Ras-related protein Rab-36 (RAB36), Homo sapiens [O95755]

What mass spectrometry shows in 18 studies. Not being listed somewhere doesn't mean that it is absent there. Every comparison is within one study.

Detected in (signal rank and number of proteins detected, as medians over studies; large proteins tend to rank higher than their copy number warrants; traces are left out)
• differentiated neural progenitor cells	#4000 of 5900 (1 study)
• HEK293 cells	#4700 of 7300 (2 studies, 3500 to 5900)
• COR-L24 cells	#5200 of 8500 (1 study)
• Flp-In T-REx 293 cells	#5200 of 8300 (1 study)
• OV231 cells	#4900 of 7200 (1 study)
• KYSE-270 cells	#5300 of 8300 (1 study)
• glioblastoma cells	#5900 of 8700 (2 studies, 5000 to 6700)
• Merkel cell carcinoma xenograft tumor (Homo sapiens with Mus musculus)	#7200 of 11000 (1 study)

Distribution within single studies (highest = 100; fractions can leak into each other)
• CAL-51 cells 100, MDA-MB-157 cells 66, HCC1143 cells 62, HCC1419 cells 61, down to T47D cells 32
• HCC2157 cells 100, BT-549 cells 69, SUM185PE cells 52, MDA-MB-453 cells 43, down to MDA-MB-468 cells 28

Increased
• Torin plus ATR inhibitor vs Torin alone — cultured human cells (FamC set) — 1.4-fold (n=4)
• doxycycline-induced SPG7 E409Q vs uninduced (DMSO) — human HEK cells with inducible His-tagged SPG7 — 1.6-fold (n=5)
• replicative senescent vs proliferative — total lysate of human IMR90 lung fibroblasts — quantified only in Senescent (n=4)
• day 1 vs day 0 of neuronal differentiation — H9 human embryonic stem cells differentiating into induced neurons by NGN2 induction — 1.6-fold (n=2)
• day 2 vs day 0 of neuronal differentiation — H9 human embryonic stem cells differentiating into induced neurons by NGN2 induction — 2.8-fold (n=2)
• day 4 vs day 0 of neuronal differentiation — H9 human embryonic stem cells differentiating into induced neurons by NGN2 induction — 3.9-fold (n=2)
• day 6 vs day 0 of neuronal differentiation — H9 human embryonic stem cells differentiating into induced neurons by NGN2 induction — 4.2-fold (n=2); this study has 3 more such comparisons
• erdafitinib-resistant vs parental — human JMSU1 bladder cancer cells — 3-fold (n=3)
• day 8 vs day 0 of neuronal induction, 2D culture — human ReNcell neural stem cells differentiated into neurons — 1.4-fold (n=2)
• day 18 vs day 0 of neuronal induction, 2D culture — human ReNcell neural stem cells differentiated into neurons — 1.5-fold (n=2)

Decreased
• pitavastatin (24 h) vs DMSO, in LacZ-expressing cells — chronically BRAF-inhibitor adapted human K029A melanoma cells — 1.5-fold (n=3)

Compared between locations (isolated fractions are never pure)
• FOXJ1-positive vs FOXJ1-negative epithelium — laser-microdissected epithelial cells from human fallopian tube lesions and high-grade serous carcinoma — 1.7-fold higher (n=25)